Title: Mus musculus Cdc73 – Parafibromin

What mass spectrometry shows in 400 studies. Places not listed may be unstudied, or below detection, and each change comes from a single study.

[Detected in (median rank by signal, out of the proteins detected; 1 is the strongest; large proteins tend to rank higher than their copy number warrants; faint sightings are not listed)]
  MIN6 cells  no. 450 of 8300 (1 study)
  activated CD4+ T cells  no. 510 of 4600 (2 studies, 460 to 560)
  RAW264.7 cells (Mus musculus with Streptococcus suis)  no. 530 of 2800 (1 study)
  embryo head  no. 880 of 7400 (1 study)
  MH22a cells  no. 920 of 6300 (1 study)
  induced regulatory T cells  no. 740 of 3800 (1 study)
  CD4+ T cells  no. 1000 of 7100 (7 studies, 470 to 2200)
  KP-1 cells  no. 750 of 3600 (1 study)
  ML-1 cells  no. 1100 of 7000 (1 study)
  LLC cells  no. 960 of 5500 (1 study)
  spermatocytes  no. 1100 of 7000 (1 study)
  naive CD8+ T cells  no. 930 of 4700 (2 studies, 770 to 1100)
  hepatoma cells  no. 1300 of 8600 (1 study)
  naive CD4+ T cells  no. 820 of 3500 (4 studies, 520 to 1800)
  spleen B cells  no. 1100 of 5900 (2 studies, 930 to 1200)
  cytotoxic T cells  no. 1200 of 6600 (5 studies, 1100 to 2200)
  B cells  no. 1100 of 6000 (3 studies, 990 to 1200)
  B16 cells  no. 1100 of 5600 (1 study)
  immortalized macrophages  no. 1000 of 4900 (1 study)
  neocortex  no. 1100 of 5100 (1 study)
  lymph node T cells  no. 1300 of 7000 (1 study)
  activated B cells  no. 1400 of 7800 (2 studies, 960 to 1800)
  B16-F10 cells  no. 1400 of 7400 (1 study)
  Hepa 1-6 cells  no. 1400 of 7800 (1 study)
  Th2 cells  no. 1400 of 7200 (2 studies, 1300 to 1400)
  KPK cells  no. 970 of 3700 (1 study)
  E0771 cells  no. 1300 of 6000 (1 study)
  embryonic stem cells  no. 1200 of 5000 (25 studies, middle half 990 to 1500)
  anterior presomitic mesoderm  no. 1400 of 7500 (1 study)
  posterior presomitic mesoderm  no. 1400 of 7400 (1 study)
  spermatogonia  no. 1300 of 5900 (2 studies, 1000 to 1600)
  CD8+ T cells  no. 1400 of 6600 (13 studies, middle half 1200 to 2200)
  retinal progenitor cells  no. 1200 of 4700 (1 study)
  somites  no. 1500 of 7500 (1 study)
  pluripotent stem cells  no. 1500 of 7000 (1 study)
  CLU177 cells  no. 1100 of 4100 (1 study)
  Neuro-2a cells  no. 1500 of 6900 (3 studies, 1300 to 2500)
  inhibitory forebrain neurons  no. 1100 of 3800 (1 study)
  gastruloids  no. 1300 of 5000 (1 study)
  round spermatids  no. 1600 of 7000 (1 study)
  neural progenitor cells  no. 1300 of 4600 (2 studies, 1100 to 1500)
  blood progenitor cells  no. 1700 of 8300 (1 study)
  head  no. 1400 of 5800 (1 study)
  podocytes  no. 1600 of 7400 (1 study)
  pancreatic cancer organoids  no. 1400 of 5100 (1 study)
  GT1-7 cells  no. 1300 of 4200 (1 study)
  MutuDC cells  no. 1600 of 6400 (1 study)
  colon epithelium (Mus musculus with Citrobacter rodentium)  no. 1600 of 6300 (1 study)
  MEF cells  no. 1400 of 5100 (1 study)
  N9 microglia  no. 1600 of 6300 (1 study)
  spinal cord neural stem cells  no. 1500 of 5400 (1 study)
  J774A.1 cells  no. 1500 of 5900 (1 study)
  Th17 cells  no. 1400 of 4600 (2 studies, 950 to 1800)
  γδT17 cells  no. 1600 of 6100 (1 study)
  forebrain  no. 1800 of 7600 (1 study)
  blastocyst  no. 1400 of 4400 (3 studies, 860 to 1900)
  preCFU-E bone marrow progenitors  no. 1400 of 4400 (1 study)
  spinal cord macrophages  no. 2000 of 8400 (1 study)
  BMA3.1A7 cells  no. 1700 of 5500 (1 study)
  iKras PDAC cells  no. 1600 of 5100 (1 study)
  NSC-34 cells  no. 1800 of 6300 (1 study)
  CGR8 cells  no. 1800 of 6000 (1 study)
  T cells  no. 1800 of 6100 (3 studies, 910 to 2400)
  forebrain excitatory neurons  no. 1600 of 4700 (1 study)
  liver sinusoidal endothelial cells  no. 1900 of 6500 (1 study)
  T-cell blasts  no. 1500 of 4100 (1 study)
  preMegE bone marrow progenitors  no. 1500 of 4200 (1 study)
  mini-oocytes  no. 1800 of 6000 (1 study)
  marginal zone B cells  no. 1700 of 4900 (1 study)
  activated splenocytes  no. 1700 of 5000 (1 study)
  splenic marginal zone B cells  no. 1700 of 4900 (1 study)
  lung fibroblasts  no. 2000 of 7100 (1 study)
  Hoxb8 progenitor cells  no. 1700 of 4800 (1 study)
  leukemia stem cells  no. 1900 of 6100 (2 studies, 1500 to 2200)
  primary myoblasts  no. 1700 of 5000 (2 studies, 1500 to 1900)
  BV-2 cells  no. 1900 of 6200 (3 studies, 660 to 2800)
  microglia  no. 1900 of 6100 (8 studies, middle half 1500 to 2300)
  glomeruli  no. 2400 of 9700 (1 study)
  LM3 cells  no. 1900 of 5800 (1 study)
  neural retina  no. 2000 of 6200 (2 studies, 1800 to 2100)
  macrophages  no. 1900 of 5500 (2 studies, 1200 to 2600)
  bone marrow pro/pre-B cells  no. 1600 of 4200 (1 study)
  muscle stem cells  no. 2000 of 5900 (2 studies, 930 to 3000)
  thymus  no. 2300 of 7900 (2 studies, 2100 to 2400)
  pancreatic cancer cells  no. 2200 of 7100 (1 study)
  neuroblastoma tumor  no. 2400 of 8200 (2 studies, 2300 to 2400)
  pre-B cells  no. 1400 of 3100 (1 study)
  kidney medullary cells  no. 1700 of 4200 (1 study)
  natural killer cells  no. 1800 of 4600 (2 studies, 1500 to 2000)
  IMG microglial cells  no. 2300 of 7700 (2 studies, 2300 to 2400)
  intestinal crypts  no. 1700 of 4100 (1 study)
  CT26 cells  no. 1200 of 2100 (1 study)
  fibroblasts  no. 2100 of 6400 (2 studies, 1900 to 2400)
  lung adenocarcinoma cells  no. 2000 of 5500 (1 study)
  cardiac outflow tract  no. 2100 of 6200 (1 study)
  lineage-negative bone marrow cells  no. 1700 of 4000 (1 study)
  brain endothelial cells  no. 2200 of 6400 (2 studies, 1500 to 2800)
  blood basophils  no. 1600 of 3700 (1 study)
  bone marrow-derived macrophages  no. 2200 of 6300 (6 studies, 1200 to 3100)
  blood myeloid cells  no. 2200 of 6000 (1 study)
  tenocytes  no. 2200 of 6200 (1 study)
  Ba/F3 cells  no. 2000 of 4900 (3 studies, 1500 to 2500)
  embryo  no. 2100 of 5400 (2 studies, 1300 to 3000)
  ovary  no. 2400 of 6900 (2 studies, 2200 to 2600)
  bEnd.3 cells  no. 2100 of 5300 (2 studies)
  immortalized bone marrow-derived macrophages  no. 1900 of 4400 (5 studies, 1600 to 2500)
  mIMCD-3 cells  no. 2100 of 5100 (2 studies, 1500 to 2600)
  spinal cord stem cell cultures  no. 2100 of 4900 (1 study)
  lung tumor  no. 2100 of 5000 (2 studies, 1100 to 3100)
  hepatocytes  no. 2400 of 6600 (3 studies, 1700 to 2500)
  spleen  no. 2500 of 7000 (10 studies, middle half 1900 to 2800)
  embryonic fibroblasts  no. 2400 of 6400 (20 studies, middle half 1700 to 2600)
  testis  no. 2600 of 7200 (5 studies, 2400 to 2800)
  hematopoietic progenitor cells  no. 2500 of 6600 (1 study)
  intestinal organoids  no. 2200 of 5300 (2 studies)
  brown adipose tissue  no. 2500 of 6300 (2 studies, 2200 to 2800)
  Pfa1 cells  no. 2000 of 4100 (1 study)
  bone marrow  no. 2700 of 7600 (2 studies, 2600 to 2900)
  peritoneal macrophages  no. 2600 of 6800 (1 study)
  diaphragm  no. 2500 of 6100 (1 study)
  AML12 cells  no. 2400 of 5800 (2 studies, 2100 to 2700)
  neural stem cells  no. 2000 of 4000 (3 studies, 1100 to 2700)
  mast cells  no. 2600 of 6600 (1 study)
  NIH-3T3 cells  no. 2300 of 5300 (6 studies, 1100 to 3600)
  bone marrow monocytes  no. 2000 of 4100 (1 study)
  cortical neurons  no. 2500 of 6000 (5 studies, 1500 to 3500)
  glomerular endothelial cells  no. 2000 of 4000 (1 study)
  C2C12 cells  no. 2500 of 6100 (2 studies, 2100 to 2900)
  splenic red pulp macrophages  no. 2600 of 6400 (1 study)
  retina  no. 2200 of 4800 (9 studies, middle half 1800 to 2800)
  pancreatic epithelial cells  no. 2400 of 5400 (1 study)
  late 2-cell embryo  no. 2400 of 5200 (2 studies, 2300 to 2500)
  AML cells  no. 2500 of 5600 (1 study)
  RAW264.7 cells  no. 2400 of 5100 (4 studies, 1800 to 2500)
  astrocytes  no. 2800 of 6800 (2 studies, 2700 to 2800)
  peritoneal mast cells  no. 2300 of 4700 (1 study)
  bone marrow neutrophils  no. 2200 of 4000 (3 studies, 2000 to 2500)
  striatum  no. 2800 of 6500 (3 studies, 2200 to 3000)
  late 1-cell embryo  no. 2500 of 5200 (2 studies, 2200 to 2700)
  visceral adipose tissue  no. 3200 of 8700 (1 study)
  cortical astrocytes  no. 2800 of 6500 (1 study)
  intestine  no. 3000 of 7600 (3 studies, 1300 to 4000)
  full-grown oocytes  no. 2300 of 4200 (1 study)
  kidney glomerulus  no. 3300 of 8800 (1 study)
  Paneth cells (Mus musculus with Salmonella enterica)  no. 2400 of 4600 (1 study)
  pancreatic islets  no. 3000 of 7200 (4 studies, 2900 to 3200)
  colon epithelial cells  no. 2700 of 5800 (4 studies, 1800 to 2900)
  muscle satellite cells  no. 1900 of 2700 (1 study)
  jejunum  no. 2700 of 5400 (3 studies, 2300 to 3400)
  subcutaneous adipose tissue  no. 3400 of 8700 (1 study)
  hippocampus  no. 3000 of 6700 (4 studies, 2600 to 3400)
  Paneth cells  no. 2500 of 4600 (1 study)
  cancer-associated fibroblasts  no. 2800 of 5500 (1 study)
  peritoneal exudate cells  no. 2600 of 4700 (1 study)
  MII oocytes  no. 2700 of 5200 (2 studies, 2600 to 2800)
  glomerulus  no. 3000 of 6300 (3 studies, 1800 to 3300)
  synovial fluid cells  no. 2100 of 3100 (1 study)
  pancreas  no. 3300 of 7400 (2 studies, 2600 to 4000)
  cortical neurons (Mus musculus with West Nile virus)  no. 2700 of 4800 (1 study)
  lens  no. 2200 of 3200 (1 study)
  colon  no. 3500 of 8200 (4 studies, 3400 to 3800)
  brain  no. 3400 of 7600 (9 studies, middle half 3400 to 4700)
  preosteoclasts  no. 2900 of 5600 (1 study)
  lung neutrophils  no. 2500 of 4000 (2 studies)
  epididymal white adipose tissue  no. 2800 of 4800 (1 study)
  heart left ventricle  no. 2900 of 5100 (1 study)
  liver  no. 3100 of 6000 (35 studies, middle half 2500 to 3400)
  ileum  no. 3100 of 6100 (1 study)
  Hoxb8-derived neutrophils  no. 2500 of 3900 (1 study)
  hippocampal neurons  no. 3600 of 8000 (1 study)
  small intestine epithelium  no. 2700 of 4200 (2 studies, 2200 to 3100)
  cortical cultures  no. 2600 of 4200 (1 study)
  mesangial cells  no. 2400 of 3500 (1 study)
  cultured microglia  no. 3500 of 7000 (1 study)
  heart  no. 3000 of 5400 (6 studies, 2300 to 3900)
  cortex  no. 3400 of 6700 (1 study)
  cortical cultures (Mus musculus with Human alphaherpesvirus 1)  no. 2700 of 4100 (1 study)
  midbrain  no. 3000 of 5100 (1 study)
  lung  no. 3400 of 6400 (12 studies, middle half 2500 to 3500)
  fetal liver HSPCs  no. 2600 of 3800 (1 study)
  small intestine  no. 3300 of 6000 (2 studies, 2700 to 4000)
  embryonic cerebral cortex  no. 3400 of 6200 (2 studies, 3300 to 3500)
  distal colon  no. 3300 of 6000 (1 study)
  thalamus  no. 4100 of 8800 (1 study)
  large intestine  no. 3700 of 7300 (1 study)
  skin fibroblasts  no. 3200 of 5400 (1 study)
  stomach  no. 3800 of 7700 (3 studies, 3600 to 4600)
  liver endothelial cells  no. 2800 of 4100 (1 study)
  proximal colon  no. 3400 of 5900 (1 study)
  small cell lung cancer cells  no. 3400 of 5700 (1 study)
  intestinal epithelial cells  no. 3800 of 7300 (1 study)
  paw skin  no. 3700 of 6900 (2 studies, 3600 to 3800)
  kidney  no. 3700 of 6700 (11 studies, middle half 2900 to 3800)
  cerebellum  no. 3700 of 6700 (4 studies, 2100 to 4600)
  cerebral cortex  no. 3700 of 6800 (3 studies, 1100 to 4200)
  cortical GFP-negative cells  no. 3200 of 4700 (1 study)
  kidney tubules  no. 3700 of 6100 (2 studies, 3600 to 3800)
  adipose tissue  no. 4000 of 6500 (1 study)
  pelvis  no. 3900 of 6100 (1 study)
  gonadal adipose tissue  no. 4000 of 6400 (1 study)
  femur  no. 4000 of 6200 (1 study)
  bone marrow inflammatory monocytes  no. 4200 of 6700 (1 study)
  prefrontal cortex  no. 4100 of 6200 (1 study)
  forearm bone  no. 4200 of 6400 (1 study)
  skeletal muscle  no. 4200 of 6500 (3 studies, 2100 to 5200)
  sciatic nerve  no. 4600 of 7100 (2 studies, 4100 to 5000)
  primary neurons  no. 5200 of 9200 (1 study)
  thoracic aorta  no. 5000 of 7900 (1 study)
  subcutaneous white adipose tissue  no. 4800 of 7100 (2 studies, 4000 to 5500)

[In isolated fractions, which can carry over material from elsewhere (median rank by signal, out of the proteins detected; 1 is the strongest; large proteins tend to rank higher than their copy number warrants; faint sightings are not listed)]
  early differentiated embryonic stem cells, chromatin  no. 430 of 4200 (1 study)
  embryonic stem cells, nuclear extract  no. 420 of 3200 (2 studies, 400 to 430)
  liver, nucleus  no. 380 of 2800 (1 study)
  epiblast stem cells, chromatin  no. 480 of 4000 (1 study)
  embryonic stem cells, chromatin  no. 500 of 3400 (6 studies, 360 to 720)
  liver, pericentric heterochromatin  no. 400 of 2100 (1 study)
  C2C12 cells, nucleus  no. 700 of 5800 (1 study)
  forebrain excitatory neurons, nucleus  no. 430 of 2100 (1 study)
  brain, nucleus  no. 570 of 3100 (1 study)
  brain, pericentric heterochromatin  no. 620 of 2800 (1 study)
  embryonic stem cells, nucleus  no. 760 of 4200 (3 studies, 640 to 1000)
  pachytene/diplotene/diakinesis spermatocytes, chromatin  no. 550 of 2000 (1 study)
  pluripotent stem cells, chromatin  no. 940 of 5600 (1 study)
  mesothelial cells, membranes  no. 900 of 3700 (1 study)
  RAW264.7 cells, phagosomes  no. 790 of 2800 (1 study)
  liver, membranes  no. 900 of 3500 (1 study)
  stem cells, chromatin  no. 1000 of 4300 (1 study)
  embryonic stem cells, cytosol  no. 920 of 3300 (1 study)
  mesothelial cells, cytosol  no. 1100 of 4200 (1 study)
  bone marrow, cytoplasm  no. 1800 of 8000 (1 study)
  bone marrow, membranes  no. 2000 of 8900 (1 study)

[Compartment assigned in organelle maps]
  nucleus  liver

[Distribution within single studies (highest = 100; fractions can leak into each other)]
  blastocyst 100, morula 53, 8-cell embryo 44, late 2-cell embryo 28, down to MII oocytes 21
  microglia 100, BV-2 cells 26, cultured microglia 14
  bone marrow 100, spleen 99, small intestine 88, liver 72, down to skeletal muscle 39
  fractions of neural stem cells: nucleus 100, whole 30, cytosol 26
  cerebellum 100, olfactory bulb 69, septum 61, hippocampus 52, down to striatum 45

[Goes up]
  8-cell embryo vs 4-cell embryo [mouse oocytes and preimplantation embryos]: 1.6x (n=3)
  Emc3 knockout vs floxed control [brown adipose tissue of mice]: 2.1x (n=3)
  unilateral ureteral obstruction vs sham operation [kidney of adult mice]: 1.5x (n=5)
  30% caloric restriction vs ad libitum feeding, both with vehicle [kidney of adult male C57Bl6 mice]: quantified only in restriction + vehicle (n=5)
  4F mini-oocytes (day 21) vs in vivo fully grown oocytes [oocyte-like cells (mini-oocytes) induced in culture from mouse embryonic stem cells vs fully grown oocytes collected from ovaries of mice]: 2x (n=3)
  8F mini-oocytes (day 21) vs in vivo fully grown oocytes [oocyte-like cells (mini-oocytes) induced in culture from mouse embryonic stem cells vs fully grown oocytes collected from ovaries of mice]: 2.5x (n=3)

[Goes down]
  4 weeks vs 1 week of age [brain of C57BL/6J mice]: 1.5x (n=9)
  Clpp knockout plus Lonp1 knockdown vs control [immortalized mouse embryonic fibroblasts]: 1.7x (n=3)
  day 4 neutrophils vs day 0 progenitors, control cells [neutrophils differentiated from mouse Hoxb8 cells for 4 days vs mouse Hoxb8 cell-derived progenitors, before differentiation]: 1.9x (n=3)
  LPS (24 h) vs untreated, in MARCKS knockout cells [immortalized mouse macrophages with CRISPR MARCKS knockout]: 1.7x (n=3)
  differentiated enterocyte-like state (Wnt inhibition with IWP-2) vs crypt-like state (Wnt stimulation with CHIR99021) [mini-gut organoids grown from mouse Lgr5+ intestinal stem cells in Matrigel]: 2x (n=3)
  differentiated (Wnt inhibition, IWP-2) vs crypt-like (Wnt stimulation, CHIR99021) [mini-gut organoids grown in Matrigel from mouse Lgr5+ intestinal stem cells]: 2.2x (n=3)
  4 weeks vs 1 week of age [kidney of C57BL/6J mice]: 1.6x (n=10)
  LPS (100 ng/ml, 24 h) vs untrained [macrophages differentiated in culture from mouse Hoxb8 progenitors with M-CSF]: 1.7x (n=4)
  poly(I:C) (10 µg/ml, 24 h) vs untrained [macrophages differentiated in culture from mouse Hoxb8 progenitors with M-CSF]: 1.6x (n=4)
  IL-4 vs untreated [cultured primary mouse mast cells]: 1.6x (n=4)
  IgE and IL-4 vs untreated [cultured primary mouse mast cells]: 1.9x (n=4)
  IL-4 and IL-33 vs untreated [cultured primary mouse mast cells]: 1.7x (n=4)
  IgE, IL-4 and IL-33 vs untreated [cultured primary mouse mast cells]: 1.8x (n=4)
  valinomycin vs vehicle [mouse NIH-3T3 fibroblasts]: 3.6x (n=3)
  postnatal day 21 vs day 15 [oocytes isolated from mouse ovaries]: 3x (n=6)

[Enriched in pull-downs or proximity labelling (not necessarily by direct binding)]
  Klf2 pull-down vs control pull-down [nuclear extracts of mouse embryonic stem cells incubated with beads]: 2.3x (n=2, technical repeats)
  wild-type Morc3-3xFLAG rescue pull-down vs untagged control pull-down [anti-FLAG pull-downs from crosslinked chromatin of mouse embryonic stem cells]: quantified only in Morc3 wt rescue (n=3)
  TET1 pull-down from wild-type cells vs Tet1 knockout cells [anti-TET1 ChIP-MS pull-downs from mouse embryonic stem cells grown in serum plus LIF]: 2.2x (n=3)
  MCM2-TurboID pull-down vs control [streptavidin pull-downs of biotinylated proteins from S-phase synchronized mouse NIH3T3 cells]: quantified only in MCM2 (n=2)
  POLE3-TurboID pull-down vs control [streptavidin pull-downs of biotinylated proteins from S-phase synchronized mouse NIH3T3 cells]: quantified only in POLE3 (n=2)
  POLE4-TurboID pull-down vs control [streptavidin pull-downs of biotinylated proteins from S-phase synchronized mouse NIH3T3 cells]: quantified only in POLE4 (n=2)

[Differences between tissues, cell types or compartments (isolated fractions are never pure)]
  isolated brain endothelial cells vs full brain tissue [Mus musculus]: 2.3x higher (n=4)
  cerebellum vs frontal cortex [Mus musculus]: 1.9x higher (n=8)
  kidney vs liver, ZT4 [Mus musculus nuclear extract]: 1.7x lower (n=3)
  kidney vs liver, ZT7 [Mus musculus nuclear extract]: 1.6x lower (n=3)
  mesangial cells vs endothelial cells [Mus musculus]: 1.7x lower (n=5)
  nucleus vs whole cell input [mouse neural stem cells]: 3.3x higher (n=4)
  nucleus vs cytosol [mouse neural stem cells]: 3.9x higher (n=4)
  podocytes vs endothelial cells [Mus musculus]: 2.5x lower (n=5)
  outer nuclear layer vs photoreceptor segments, in control mice [Mus musculus]: 14x higher (n=6)
  TIS vs parental cell lysate [Mus musculus T-cell blasts]: 2.6x lower (n=3)
  exosomes vs parental cell lysate [Mus musculus T-cell blasts]: 9.7x lower (n=3)
  TIS vs parental cell lysate [Mus musculus T-cell blasts]: 11x lower (n=3)
  exosomes vs parental cell lysate [Mus musculus T-cell blasts]: 2.3x lower (n=3)